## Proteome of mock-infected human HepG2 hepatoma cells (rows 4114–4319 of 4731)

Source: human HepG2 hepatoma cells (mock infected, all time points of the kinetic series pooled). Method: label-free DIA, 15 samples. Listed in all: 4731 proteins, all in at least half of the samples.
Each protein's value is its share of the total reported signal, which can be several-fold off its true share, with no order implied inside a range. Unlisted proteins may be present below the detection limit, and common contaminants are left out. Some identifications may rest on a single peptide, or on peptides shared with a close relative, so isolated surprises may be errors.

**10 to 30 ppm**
ABCB9 [Q9NP78]; ABCD4 [O14678]; ADAM9 [Q13443]; AGO2 [Q9UKV8]; AKAP13 [Q12802]; AKT1S1 [Q96B36]; ALG12 [Q9BV10]; AMPD2 [Q01433]; ANGEL1 [Q9UNK9]; ANTXR2 [P58335]; APP [P05067]; ARFGEF1 [Q9Y6D6]; ARHGAP27 [Q6ZUM4]; ARHGEF1 [Q92888]; ARID2 [Q68CP9]; ASF1A [Q9Y294]; ASXL2 [Q76L83]; ATG4B [Q9Y4P1]; ATG5 [Q9H1Y0]; ATP7A [Q04656]; AZGP1 [P25311]; B3GALT6 [Q96L58]; BCL7B [Q9BQE9]; BIRC6 [Q9NR09]; BRD4 [O60885]; BRD9 [Q9H8M2]; BRI3 [O95415]; BTAF1 [O14981]; CASP10 [Q92851].
CCDC117 [Q8IWD4]; CCDC124 [Q96CT7]; CCDC8 [Q9H0W5]; CCNDBP1 [O95273]; CD302 [Q8IX05]; CDK12 [Q9NYV4]; CETN2 [P41208]; CFDP1 [Q9UEE9]; CFL2 [Q9Y281]; CHD2 [O14647]; CIR1 [Q86X95]; CIZ1 [Q9ULV3]; CLASP1 [Q7Z460]; CNTNAP1 [P78357]; COA5 [Q86WW8]; COPS7B [Q9H9Q2]; CROCC [Q5TZA2]; CSGALNACT2 [Q8N6G5]; CSK [P41240]; CZIB [Q9NWV4]; DAP [P51397]; DDX55 [Q8NHQ9]; DENND4C [Q5VZ89]; DPP9 [Q86TI2]; EDC3 [Q96F86]; EGLN1 [Q9GZT9]; EHBP1 [Q8NDI1]; EHD4 [Q9H223]; EHMT1 [Q9H9B1].
EIF2B5 [Q13144]; ENPP7 [Q6UWV6]; EPN2 [O95208]; EPS8 [Q12929]; EPS8L3 [Q8TE67]; ERO1B [Q86YB8]; FLYWCH2 [Q96CP2]; FNBP1L [Q5T0N5]; FNBP4 [Q8N3X1]; GAN [Q9H2C0]; GATAD2A [Q86YP4]; GLYATL1 [Q969I3]; GNL3L [Q9NVN8]; GPC6 [Q9Y625]; HEATR5A [Q86XA9]; HECTD3 [Q5T447]; HELZ2 [Q9BYK8]; HID1 [Q8IV36]; HIP1 [O00291]; HMGCS1 [Q01581]; INTS5 [Q6P9B9]; IQSEC1 [Q6DN90]; IQSEC3 [Q9UPP2]; ITGA1 [P56199]; ITGA3 [P26006]; KDM3B [Q7LBC6]; LCORL [Q8N3X6]; LYSMD3 [Q7Z3D4]; MAGI1 [Q96QZ7].
MAP7D2 [Q96T17]; MCRIP2 [Q9BUT9]; MCTP2 [Q6DN12]; MED20 [Q9H944]; MICU3 [Q86XE3]; MOCS2; MON2 [Q7Z3U7]; MTG2 [Q9H4K7]; MTUS1 [Q9ULD2]; NAA30 [Q147X3]; NADSYN1 [Q6IA69]; NAP1L4 [Q99733]; NCOA6 [Q14686]; NEDD4 [P46934]; NELFCD [Q8IXH7]; NFKB1 [P19838]; NHSL1 [Q5SYE7]; NSMCE3 [Q96MG7]; NSUN3 [Q9H649]; OLFM2 [O95897]; ORC3 [Q9UBD5]; OSBPL10 [Q9BXB5]; PAAF1 [Q9BRP4]; PARD3 [Q8TEW0]; PDCD7 [Q8N8D1]; PDCL3 [Q9H2J4]; PDZK1 [Q5T2W1]; PEX11A [O75192]; PHETA1 [Q8N4B1].
PIGA [P37287]; PIP4K2B [P78356]; PIR [O00625]; PLS1 [Q14651]; POLR3B [Q9NW08]; PPP1R12C [Q9BZL4]; PPWD1 [Q96BP3]; PRF1 [P14222]; PRKCZ [Q05513]; PRXL2B [Q8TBF2]; PSMB8 [P28062]; PTP4A1 [Q93096]; PUS7 [Q96PZ0]; PUSL1 [Q8N0Z8]; RAB3B [P20337]; RENBP [P51606]; RINT1 [Q6NUQ1]; RPAP3 [Q9H6T3]; RPIA [P49247]; RRAGC [Q9HB90]; S100A14 [Q9HCY8]; SAP30BP [Q9UHR5]; SEC11A [P67812]; SELENOO [Q9BVL4]; SENP3 [Q9H4L4]; SEPHS1 [P49903]; SETD1A [O15047]; SETD2 [Q9BYW2]; SHB [Q15464].
SHROOM1 [Q2M3G4]; SIPA1L1 [O43166]; SLC25A26 [Q70HW3]; SLC35A3 [Q9Y2D2]; SMPDL3B [Q92485]; SNAP29 [O95721]; SNX17 [Q15036]; SNX7 [Q9UNH6]; SPDYE4 [A6NLX3]; SRFBP1 [Q8NEF9]; STAG2 [Q8N3U4]; STARD3 [Q14849]; STAT5B [P51692]; STX2 [P32856]; SUDS3 [Q9H7L9]; SUGCT [Q9HAC7]; TAB1 [Q15750]; TADA2B [Q86TJ2]; TASOR [Q9UK61]; TBC1D24 [Q9ULP9]; TECPR1 [Q7Z6L1]; TELO2 [Q9Y4R8]; TIMP3 [P35625]; TMEM94 [Q12767]; TNPO2 [O14787]; TOPBP1 [Q92547]; TSC22D4 [Q9Y3Q8]; TSPYL1 [Q9H0U9]; TUBB6 [Q9BUF5].
TUBG1 [P23258]; UBE2J2 [Q8N2K1]; UBE2O [Q9C0C9]; UBR3 [Q6ZT12]; UQCR11 [O14957]; USP19 [O94966]; USP47 [Q96K76]; USP8 [P40818]; VPS4B [O75351]; VSIG10L [Q86VR7]; VSTM1 [Q6UX27]; WDR37 [Q9Y2I8]; WDR59 [Q6PJI9]; YTHDF3 [Q7Z739]; ZC3H4 [Q9UPT8]; ZNF106 [Q9H2Y7]; ZNF318 [Q5VUA4]; ZNF592 [Q92610]; ZNRD2 [O60232].

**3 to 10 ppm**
ASCC2 [Q9H1I8]; BPIFB2 [Q8N4F0]; BRAT1 [Q6PJG6]; FAM20B [O75063]; KAT8 [Q9H7Z6]; NFATC2IP [Q8NCF5]; OBSL1 [O75147]; PPM1L [Q5SGD2]; RAP1GDS1 [P52306]; ROCK1 [Q13464]; UNC93A [Q86WB7]; ZFYVE19 [Q96K21]; ZRANB2 [O95218].